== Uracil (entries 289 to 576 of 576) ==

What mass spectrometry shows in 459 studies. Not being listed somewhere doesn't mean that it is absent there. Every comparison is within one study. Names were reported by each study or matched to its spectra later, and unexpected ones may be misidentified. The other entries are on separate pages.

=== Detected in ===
  hypothalamus neurons (Mus musculus)  1 study
  tumor-associated myeloid cells (Mus musculus)  1 study
  spleen and lymph node CD8+ T cells (Mus musculus)  1 study
  cecal contents (Mus musculus with Eggerthella lenta)  1 study
  large intestine contents (Mus musculus)  1 study
  large intestine contents (Mus musculus with Eggerthella lenta)  1 study
  small intestine contents (Mus musculus)  1 study
  small intestine contents (Mus musculus with Eggerthella lenta)  1 study
  choroid plexus (Mus musculus)  1 study
  dorsal root ganglion (Mus musculus)  1 study
  cultured kidney cells (Mus musculus)  1 study
  HY19636 cells (Mus musculus)  1 study
  MEL cells (Mus musculus)  1 study
  brainstem (Mus musculus)  1 study
  small intestine (Mus musculus)  1 study
  embryonic liver (Mus musculus)  1 study
  embryonic cerebrospinal fluid (Mus musculus)  1 study
  colon mucosa (Mus musculus)  1 study
  extraocular muscle (Mus musculus)  1 study
  CAR-T cells (Mus musculus)  1 study
  CD8 CAR-T cells (Mus musculus)  1 study
  bladder (Mus musculus)  1 study
  pancreas (Mus musculus)  1 study
  thymus (Mus musculus)  1 study
  tongue (Mus musculus)  1 study
  stomach contents (Mus musculus)  1 study
  proximal small intestine contents (Mus musculus)  1 study
  mid small intestine contents (Mus musculus)  1 study
  distal small intestine contents (Mus musculus)  1 study
  white adipose tissue (Mus musculus)  1 study
  amygdala (Mus musculus)  1 study
  bronchoalveolar lavage fluid (Mus musculus)  1 study
  bone marrow-derived macrophages (Mus musculus with Escherichia coli)  1 study
  extensor digitorum longus muscle (Mus musculus)  1 study
  soleus muscle (Mus musculus)  1 study
  lung tumor-derived cell lines (Mus musculus)  1 study
  MPNST cell lines (Mus musculus)  1 study
  CD4+ T cells (Mus musculus)  1 study
  astrocytes (Mus musculus)  1 study
  portal vein plasma (Mus musculus)  1 study
  small cell lung cancer cells (Mus musculus)  1 study
  edible part (Ocimum basilicum)  1 study
  leaf (Ocimum basilicum)  1 study
  edible part (Olea europaea)  1 study
  caryopsis (Oryza sativa)  1 study
  leaf (Oryza sativa)  1 study
  rumen fluid (Ovis aries)  1 study
  plant tissue (Passiflora edulis)  1 study
  cultured cells (Penicillium sp.)  1 study
  edible part (Phaseolus vulgaris)  1 study
  fruit (Phoenix dactylifera)  1 study
  plant tissue (Polygonatum cyrtonema)  1 study
  cultured cells (Porphyromonas gingivalis)  1 study
  fruit (Prunus armeniaca)  1 study
  hypothalamus (Rattus norvegicus)  1 study
  duodenum (Rattus norvegicus)  1 study
  ileum (Rattus norvegicus)  1 study
  placenta (Rattus norvegicus)  1 study
  H9c2 cells (Rattus norvegicus)  1 study
  esophageal epithelium (Rattus norvegicus)  1 study
  kidney (Rattus norvegicus)  1 study
  brown adipose tissue (Rattus norvegicus)  1 study
  white adipose tissue (Rattus norvegicus)  1 study
  lung (Rattus norvegicus)  1 study
  urine (Rattus norvegicus)  1 study
  cerebrospinal fluid (Rattus norvegicus)  1 study
  cerebral cortex (Rattus norvegicus)  1 study
  cultured cells (Salmonella enterica subsp. enterica serovar Typhimurium)  1 study
  adult female worms (Schistosoma mansoni)  1 study
  ovary (Solanum lycopersicum)  1 study
  fruit core (Solanum lycopersicum)  1 study
  fruit endocarp (Solanum lycopersicum)  1 study
  leaf (Solanum lycopersicum)  1 study
  fruit locular tissue (Solanum lycopersicum)  1 study
  fruit mesocarp (Solanum lycopersicum)  1 study
  fruit placenta (Solanum lycopersicum)  1 study
  root (Solanum lycopersicum)  1 study
  seed (Solanum lycopersicum)  1 study
  seedling (Solanum lycopersicum)  1 study
  fruit skin (Solanum lycopersicum)  1 study
  stem (Solanum lycopersicum)  1 study
  fruit (Solanum lycopersicum)  1 study
  edible part (Spinacia oleracea)  1 study
  cultured cells (Staphylococcus aureus)  1 study
  cultured cells (Streptococcus gordonii)  1 study
  cultured cells (Streptococcus oralis)  1 study
  feces (Sus scrofa)  1 study
  feces (Sus scrofa with Escherichia coli)  1 study
  jejunum (Sus scrofa)  1 study
  cultured cells (Toxoplasma gondii)  1 study
  tachyzoites (Toxoplasma gondii)  1 study
  cultured cells (Trypanosoma brucei brucei)  1 study
  wine (Vitis vinifera)  1 study
  tadpole (Xenopus tropicalis)  1 study
  whole tadpole (Xenopus tropicalis)  1 study
  endosperm (Zea mays)  1 study
  kernel (Zea mays)  1 study
  edible part (Zea mays)  1 study
  small intestine contents (microbial community with Mus musculus)  1 study
  cecal contents (microbial community with Mus musculus)  1 study
  sewage sludge (microbial community)  1 study
  stromatolite mat (microbial community)  1 study
  dental plaque (microbial community with Homo sapiens)  1 study
  feces (microbial community with Canis lupus familiaris)  1 study
  cultured cells (microbial community)  1 study
  lake water column (microbial community)  1 study
  cultured cells (fungal symbiont)  1 study

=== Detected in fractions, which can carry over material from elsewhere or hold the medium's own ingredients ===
  culture medium (Mus musculus)  3 studies
  cultured cells, culture medium (Escherichia coli)  2 studies
  culture medium (Homo sapiens)  2 studies
  HL-1 cells, culture medium (Mus musculus)  2 studies
  cultured cells, culture medium (Acinetobacter johnsonii)  1 study
  cultured cells, culture medium (Acinetobacter radioresistens)  1 study
  cultured cells, culture medium (Acutalibacter muris)  1 study
  cultured cells, culture medium (Akkermansia muciniphila)  1 study
  egg, polar extract (Apis mellifera)  1 study
  cultured cells, culture medium (Bacteroides caecimuris)  1 study
  cultured cells, culture medium (Bifidobacterium animalis)  1 study
  cultured cells, culture medium (Blautia coccoides)  1 study
  cultured cells, culture medium (Clostridium innocuum)  1 study
  cultured cells, culture medium (Eggerthella lenta)  1 study
  cultured cells, culture medium (Enterocloster clostridioformis)  1 study
  cultured cells, culture medium (Enterococcus faecalis)  1 study
  cultured cells, ethyl acetate extract of culture broth (Escherichia coli)  1 study
  cultured cells, culture medium (Flavonifractor plautii)  1 study
  cardiac fibroblasts, culture medium (Homo sapiens)  1 study
  CAR-T cells, culture medium (Homo sapiens)  1 study
  erythrocyte culture medium, culture medium (Homo sapiens)  1 study
  erythrocyte culture medium, culture medium (Homo sapiens with Babesia divergens)  1 study
  cultured cells, culture medium (Limosilactobacillus reuteri)  1 study
  cultured cells, culture medium (Muribaculum intestinale)  1 study
  heart interstitial fluid, interstitial fluid (Mus musculus)  1 study
  kidney interstitial fluid, interstitial fluid (Mus musculus)  1 study
  liver interstitial fluid, interstitial fluid (Mus musculus)  1 study
  lung interstitial fluid, interstitial fluid (Mus musculus)  1 study
  cultured cells, culture medium (Phaeodactylum tricornutum)  1 study
  cultured cells, culture medium (Salmonella enterica)  1 study
  cultured cells, culture medium (Turicimonas muris)  1 study
  cultured cells, culture medium (Veillonella parvula)  1 study
  reactor water, culture medium (microbial community)  1 study

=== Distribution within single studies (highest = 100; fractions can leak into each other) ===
  Mus musculus: olfactory bulb 100, midbrain 85, hippocampus 73, medulla 66, down to cerebellum 48
  Mus musculus: kidney 100, heart 20, lung 20, liver 8
  Mus musculus: kidney interstitial fluid interstitial fluid 100, heart interstitial fluid interstitial fluid 35, lung interstitial fluid interstitial fluid 33, liver interstitial fluid interstitial fluid 31

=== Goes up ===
  human A375 melanoma cells | vemurafenib-resistant vs parental | 9.9x (n=4)
  plasma of female NZO/HILtJ mice | Plasmodium chabaudi infection vs uninfected | 2x (n=10)
  serum of adult male C57BL/6J mice | isoflurane overdose vs cervical dislocation | 1.7x (n=7)
  serum of mice | Pseudomonas aeruginosa infection vs not infected, both burned | 3x (n=3)
  serum of 15-month-old male mice | 4 h fast vs fed, SIRT6 overexpression | 2.2x (n=6)
  serum of mice | 8% hypoxia for 2 days vs normoxia | 1.5x (n=8)
  serum of adult mice after cecal ligation and puncture vs serum of adult mice after sham surgery | cecal ligation and puncture vs sham surgery, both gavaged with 12C-serine | 2.3x (n=4)
  serum of adult mice after cecal ligation and puncture vs serum of adult mice after sham surgery | cecal ligation and puncture vs sham surgery, both gavaged with 13C-serine | 3x (n=4)
  mouse bone marrow-derived macrophages | LPS (24 h) vs untreated, in wild type | 2.9x (n=5)
  mouse bone marrow-derived macrophages | LPS (24 h) vs untreated, in Nos2 knockout | 2.5x (n=5)
  mature seeds (caryopses) of rice | cultivar Kasalath (indica) vs cultivar Nipponbare (japonica) | 1.6x (n=4)
  in vitro differentiated CD4+ T cells from wild-type C57BL/6 mice | Th17 conditions vs no added cytokines, wild type | 8.1x (n=3)
  activated splenic naive CD8+ T cells from male C57BL/6J mice, cultured with anti-CD3, anti-CD28 and IL-2 for 24 h | G6pd knockout vs G6pd control | 13x (n=3)
  cecal content of cefoperazone-treated adult C57BL/6 mice | 30 h after C. difficile challenge vs before challenge | 5x (n=7)
  cecal contents of adult male Swiss Webster mice | five-member bacterial community vs germ-free | 23x (n=9)
  cecal contents of adult male Swiss Webster mice | six-member bacterial community vs germ-free | 25x (n=9)
  cecal contents of adult male Swiss Webster mice | Bacteroides thetaiotaomicron mono-colonization vs germ-free | 6.6x (n=4)
  cecal contents of adult male Swiss Webster mice | conventional microbiota vs germ-free | 21x (n=3)
  cecum content of 12-week-old mice | simplified microbiota colonization vs germ-free | 7.8x (n=8)
  cecum content of 12-week-old mice | SPF microbiota colonization vs germ-free | 6.9x (n=7)
  cecum of male C57BL/6J mice | high-fat high-sucrose (western) diet vs chow diet | 3.7x (n=3)
  cerebrospinal fluid of HIV-negative adults undergoing lumbar puncture for suspected meningitis | bacterial meningitis vs non-infectious controls | 2.2x (n=43)
  Salmonella Typhimurium ATCC 14028 cells grown in Luria-Bertani medium | LPM virulence-inducing medium (4 h) vs LB rich medium | 3x (n=3)
  cultured bloodstream-form Trypanosoma brucei brucei strain 427 cells | MIPS15 (1 µM, 5 h) vs DMSO | 3x (n=4)
  spent medium from axenic Phaeodactylum tricornutum cultures | 12 days vs 0 days after inoculation | 180x (n=4)
  culture supernatant of Muribaculum intestinale grown anaerobically in modified BHI broth vs uninoculated modified BHI broth processed like culture supernatants | Muribaculum intestinale culture vs uninoculated medium | 1.8x (n=4)
  culture supernatant of Enterocloster clostridioformis grown anaerobically in modified BHI broth vs uninoculated modified BHI broth processed like culture supernatants | Enterocloster clostridioformis culture vs uninoculated medium | 1.5x (n=4)
  met6 knockout Saccharomyces cerevisiae CEN.PK cells | 4 h methionine removal vs 0 h (methionine-supplemented) | 4.9x (n=3)
  met6 knockout Saccharomyces cerevisiae CEN.PK cells | 15 h methionine removal vs 0 h (methionine-supplemented) | 6.9x (n=3)
  SAM1 SAM2 double-knockout Saccharomyces cerevisiae cells (CEN.PK) | 4 h after SAM withdrawal vs 0 h | 8.8x (n=3)
  SAM1 SAM2 double-knockout Saccharomyces cerevisiae cells (CEN.PK) | 6 h after SAM withdrawal vs 0 h | 14x (n=3)
  SAM1 SAM2 double-knockout Saccharomyces cerevisiae cells (CEN.PK) | 15 h after SAM withdrawal vs 0 h | 8.2x (n=3)
  culture supernatant of Pseudomonas aeruginosa CW41 in a hollow-fiber infection model | ceftolozane/tazobactam 4.5 g/day vs untreated, at 47 h | 2x (n=3)
  culture supernatant of Pseudomonas aeruginosa CW41 in a hollow-fiber infection model | ceftolozane/tazobactam 9 g/day vs untreated, at 47 h | 2.3x (n=3)
  culture supernatant of human A+ erythrocyte cultures | Babesia divergens infection vs uninfected | 11x (n=4)
  feces of germ-free C57BL/6 mice | Clostridia consortium colonization vs germ-free | 7.9x (n=4)
  feces of adult male Swiss Webster mice | six-member bacterial community vs germ-free | 2.8x (n=3)
  feces of adult male Swiss Webster mice | conventional microbiota vs germ-free | 18x (n=3)
  feces of adult male Swiss Webster mice | Bacteroides thetaiotaomicron mono-colonization vs germ-free | 4.7x (n=4)
  stool of people with primary Clostridioides difficile infection | week 4 vs week 1 after diagnosis | 1.5x (n=36)
  feces of infants and young children | age 2 months vs birth | 2.2x (n=40)
  feces of infants and young children | age 6 months vs birth | 2.3x (n=40)
  feces of infants and young children | age 24 months vs birth | 5.9x (n=40)
  human feces | Crohn's disease vs healthy controls | 1.9x (n=27)
  feces of adult C57BL/6 mice | specific-pathogen-free microbiota vs germ-free | 2x (n=6)
  fruit flesh of loquat cultivars | white-fleshed vs orange-fleshed cultivars | 1.6x (n=7)
  gastrocnemius muscle of 4-month-old male C57BL/6J mice | Lewis lung carcinoma tumor-bearing vs control | 1.7x (n=4)
  human HCT-116 colorectal cancer cells | paclitaxel (24 h) vs untreated | 2x (n=4)
  hearts of aged (24-month-old) male C57BL/6J mice | LPS (1 mg/kg, 18 h) vs sham control | 1.7x (n=5)
  hearts of young adult (10-week-old) male C57BL/6J mice | LPS (3 mg/kg, 18 h) vs sham control | 1.9x (n=6)
  heart of symptomatic mice | CHCHD10 S59L/+ knock-in vs wild type | 1.8x (n=12)
  heart of male C57BL/6NCrl mice | 24-month-old vs 3-month-old | 2.2x (n=7)
  human HEK293T cells | SDHB knockout vs wild type | 1.9x (n=6)
  human HEK293T cells | UQCRC1 knockout vs wild type | 2.6x (n=6)
  HY19636 mouse pancreatic ductal adenocarcinoma cells | DRP-104 vs untreated | 2x (n=3)
  intestinal epithelial cells from the proximal small intestine of adult Dars2 fl/fl mice | Dars2 knockout vs control, both Dars2 fl/fl mice given tamoxifen | 2x (n=8)
  human K562 cells | 1000 nM methotrexate (24 h) vs vehicle | 2x (n=10)
  human adjacent normal kidney tissue from patients with clear cell renal cell carcinoma | warm ischaemia (10-60 min) after resection vs intraoperative in vivo sampling | 15x (n=5)
  human Kuramochi ovarian cancer cells adapted to 320 uM olaparib vs human Kuramochi ovarian cancer cells, drug-naive parental | olaparib-resistant (T320) vs drug-naive parental, both off drug | 16x (n=3)
  whole 7-day-old zebrafish larvae | ndufs2-/- vs wild type | 2.9x (n=3)
  liver of adult female BALB/c mice | 4T1 breast cancer (14 days) vs sham, in wild type | 2.9x (n=5)
  liver of adult mice | intermittent fasting vs ad libitum feeding, in Tbx3 knockout mice | 1.7x (n=3)
  human MCF7 breast cancer cells with PIK3CA | PIK3CA E545K mutant vs wild type | 2.3x (n=5)
  human MDA-MB-453 breast cancer cells cultured with 13C11-tryptophan | TNFα + IL1β vs vehicle, 48 h, attached | 2.3x (n=3)
  mouse erythroleukemia (MEL) cells in culture | 100 nM folic acid for 2 days vs 2,000 nM folic acid | 3.8x (n=4)
  mouse erythroleukemia (MEL) cells in culture | 100 nM folic acid for 4 days vs 2,000 nM folic acid | 6x (n=4)
  mouse erythroleukemia (MEL) cells in culture | 100 nM folic acid for 6 days vs 2,000 nM folic acid | 5.3x (n=3)
  mouse erythroleukemia (MEL) cells in culture | 100 nM folic acid for 8 days vs 2,000 nM folic acid | 4.6x (n=3)
  tumor tissue from people with fibrolamellar carcinoma vs liver tissue from people | primary fibrolamellar carcinoma vs adjacent non-malignant liver | 2.6x (n=6)
  cooked pectoralis profundus muscle of Black Angus cattle | pasture-finished vs grain-finished | 1.5x (n=18)
  small cell lung cancer cells derived from Rb1/Trp53 floxed (RP) mouse tumours | ASCL1-high neuroendocrine floaters vs ASCL1-low non-neuroendocrine stickers | 3.6x (n=10)
  spleen of mice | 9 Gy irradiation vs not irradiated, both iron-infused | 1.8x (n=5)
  spleen of mice | 10 Gy irradiation vs not irradiated, both iron-infused | 2x (n=5)
  spleen of mice | cecal ligation and puncture vs sham, both given vehicle | 1.7x (n=3)
  spleen of aged C57BL/6 mice | HbbTh3/+ beta-thalassemia model vs wild type | 1.5x (n=9)

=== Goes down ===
  biofilms of Escherichia coli grown for 72 h in CFA medium | 0.15% MgSO4 vs 0.01% MgSO4 | 1.7x (n=5)
  biofilms of Escherichia coli grown for 72 h in CFA medium | 0.25% MgSO4 vs 0.01% MgSO4 | 1.8x (n=5)
  plasma of healthy adults in a crossover eating-schedule trial | 4 h after mixed meal vs fasting, first eating-schedule group | 1.6x (n=14)
  plasma of healthy adults in a crossover eating-schedule trial | 2 h after mixed meal vs fasting, second eating-schedule group | 1.8x (n=15)
  plasma of healthy adults in a crossover eating-schedule trial | 4 h after mixed meal vs fasting, second eating-schedule group | 1.7x (n=15)
  plasma of male Yorkshire swine | DCBI injury and hemorrhagic shock vs sham, 0 min after end of shock | 1.6x (n=5)
  blood plasma of female mice with experimental autoimmune encephalomyelitis fed a lauric acid-rich diet | dimethyl fumarate vs vehicle, both on lauric acid-rich diet | 1.6x (n=8)
  serum of adult male C57BL/6J mice | continuous isoflurane anesthesia vs cervical dislocation | 4.7x (n=7)
  serum of adult male C57BL/6J mice | pentobarbital anesthesia vs cervical dislocation | 5.1x (n=7)
  serum of adult mice | chronic 1% CCl4 vs olive oil control | 2.4x (n=6)
  serum of adult mice | chronic 5% CCl4 vs olive oil control | 3.4x (n=6)
  serum of adult mice | chronic 10% CCl4 vs olive oil control | 2.2x (n=6)
  serum of C57BL/6J mice bearing orthotopic PDAC tumors | metronidazole vs untreated | 1.7x (n=5)
  bone marrow-derived macrophages from mice | LPS + IFN-gamma (18 h) vs untreated, in wild-type cells | 1.6x (n=4)
  bone marrow-derived macrophages from mice | LPS + IFN-gamma (18 h) vs untreated, in Hif1a knockout cells | 3.4x (n=4)
  brain of 1-year-old rats | HIP human amylin transgenic vs wild type | 2.9x (n=10)
  cecal contents of adult C57BL/6 mice | streptomycin treatment vs untreated | quantified only in Cecum control (n=4)
  cecal contents of 129S1/SvImJ mice | metronidazole vs placebo, both on high-fat diet | 2.1x (n=4)
  cecal contents of 129S1/SvImJ mice | vancomycin vs placebo, both on high-fat diet | 3.3x (n=4)
  cecal contents of 129S6/SvEvTac mice | metronidazole vs placebo, both on high-fat diet | 2.7x (n=4)
  cecal contents of C57BL/6J mice | metronidazole vs placebo, both on high-fat diet | 4.4x (n=4)
  cecal contents of C57BL/6J mice | vancomycin vs placebo, both on high-fat diet | 3.8x (n=4)
  luminal contents of the cecum of C57BL/6 mice | amoxicillin vs vehicle | 6.9x (n=6)
  cecal contents of germ-free BALB/c mice | fiber-rich vs fiber-free diet, both germ-free | 1.7x (n=4)
  cerebellum of male and female C57BL/6NCrl mice | 16 weeks vs 3 weeks old | 2.5x (n=16)
  frozen cerebrospinal fluid of CD-1 mice vs frozen cerebrospinal fluid of adult CD-1 mice | embryonic (E14.5) CSF vs adult female CSF, both frozen | 1.9x (n=4)
  Salmonella Typhimurium ATCC 14028 cells grown in Luria-Bertani medium | LPM 20 h vs LPM 4 h | 3.4x (n=3)
  spent culture medium of Salmonella enterica serovar Typhimurium LT2 | ridA mutant vs wild type, both in minimal medium | 3.1x (n=10)
  Streptococcus gordonii DL1 cells grown in chemically defined medium with 0.2% glucose | 5% D-tagatose vs no D-tagatose, both with 0.2% glucose | 3.6x (n=4)
  culture supernatant of Clostridium innocuum grown anaerobically in modified BHI broth vs uninoculated modified BHI broth processed like culture supernatants | Clostridium innocuum culture vs uninoculated medium | 1.9x (n=4)
  met6 knockout Saccharomyces cerevisiae CEN.PK cells | 2 h methionine removal vs 0 h (methionine-supplemented) | 2.4x (n=3)
  Salmonella enterica cells grown in MOPS-glucose minimal medium | 400 µM H2O2 (30 min) vs untreated | 2.5x (n=5)
  complete vascular smooth muscle cell growth medium vs complete vascular smooth muscle cell growth medium, not exposed to cells | medium conditioned 24 h by pulmonary artery smooth muscle cells vs fresh growth medium | 1.7x (n=3)
  L4-L5 dorsal root ganglia of adult mice injected with AAV9-Pirt | PP2Cm conditional knockout vs control | 1.7x (n=6)
  epididymal white adipose tissue of adult male C57BL/6J mice | continuous isoflurane anesthesia vs cervical dislocation | 1.7x (n=8)
  epididymal white adipose tissue of adult male C57BL/6J mice | ketamine anesthesia vs cervical dislocation | 1.7x (n=8)
  epididymal white adipose tissue of adult male C57BL/6J mice | pentobarbital anesthesia vs cervical dislocation | 2.8x (n=8)
  feces of healthy adult domestic shorthair cats | clindamycin with placebo (days 26-28) vs baseline | 2.1x (n=8)
  feces of healthy adult domestic shorthair research cats | clindamycin with placebo (end of 21-day treatment) vs baseline | 4x (n=4)
  stool of healthy adult volunteers | exclusive enteral nutrition diet vs omnivore diet | 1.8x (n=10)
  feces of adult male Swiss Webster mice | Citrobacter portucalensis mono-colonization vs germ-free | 4.7x (n=8)
  feces of female C57BL/6J mice bearing subcutaneous tumors | high-cellulose purified diet vs low-fiber purified diet, both with anti-PD-1 | 2.4x (n=6)
  human HCT-116 colorectal cancer cells | MGB32 (24 h) vs untreated | 1.7x (n=4)
  heart of adult male C57BL/6J mice | continuous isoflurane anesthesia vs cervical dislocation | 6.7x (n=8)
  heart of adult male C57BL/6J mice | ketamine anesthesia vs cervical dislocation | 2.6x (n=8)
  heart of adult male C57BL/6J mice | pentobarbital anesthesia vs cervical dislocation | 10x (n=8)
  culture medium of HL-1 atrial cardiomyocyte cells transduced with MuRF1 shRNA adenovirus vs culture medium of HL-1 atrial cardiomyocyte cells transduced with scrambled shRNA adenovirus | MuRF1 shRNA vs scrambled shRNA, no stretch | 2.1x (n=6)
  kidneys of newborn (P0) mice | prenatal rapamycin vs vehicle in Tsc1 knockout | 1.5x (n=5)
  liver of adult male C57BL/6J mice | continuous isoflurane anesthesia vs cervical dislocation | 6.8x (n=8)
  liver of adult male C57BL/6J mice | ketamine anesthesia vs cervical dislocation | 2x (n=8)
  liver of adult male C57BL/6J mice | pentobarbital anesthesia vs cervical dislocation | 5.7x (n=8)
  liver of mice | chronic 1% CCl4 vs olive oil control | 1.6x (n=6)
  liver of mice | chronic 5% CCl4 vs olive oil control | 2.1x (n=6)
  lungs of adult female C57BL/6 mice | hyperoxia (>95% O2) vs room air, saline-treated | 1.8x (n=3)
  human MDA-MB-468 breast cancer cells | homocysteine medium (24 h) vs methionine medium | 1.7x (n=4)
  human MDA-MB-468 breast cancer cells | homocysteine medium (48 h) vs methionine medium | 2.3x (n=4)
  human monocyte-derived macrophages differentiated with M-CSF | Leishmania donovani infection (36 h) vs uninfected | 2.5x (n=5)
  human NCI/ADR-RES cancer cells vs human OVCAR-8 ovarian cancer cells | chemoresistant NCI/ADR-RES vs chemosensitive parental OVCAR-8 cells | 1.7x (n=4)
  neutrophils isolated from human blood | severe vs mild COVID-19 | 1.9x (n=26)
  quadriceps muscle of 6-month-old male DBA/2J-mdx mice | once-daily prednisone vs vehicle | 2.4x (n=3)
  cultured human tumor cells | ginsenosides (0.25 mg/mL, 12 h) vs untreated | 10x (n=6)
  urine of adult male Swiss Webster mice | six-member bacterial community vs germ-free | 2.1x (n=3)
  urine of adult male Swiss Webster mice | Clostridium sporogenes mono-colonization vs germ-free | 2.2x (n=3)

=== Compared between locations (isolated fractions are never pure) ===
  Mus musculus | cerebellum vs cerebral cortex, both 16 weeks old | 2.4x lower (n=16)
  Mus musculus | kidney vs liver | 19x higher (n=3)
  Mus musculus | kidney vs heart | 3.7x higher (n=8)
  Mus musculus interstitial fluid | kidney vs heart interstitial fluid | 2.3x higher (n=8)
  Mus musculus | liver vs kidney | 49x lower (n=3)
  Mus musculus | liver vs heart | 2.6x lower (n=8)
  Mus musculus | tumor interstitial fluid vs plasma | 11x higher (n=14)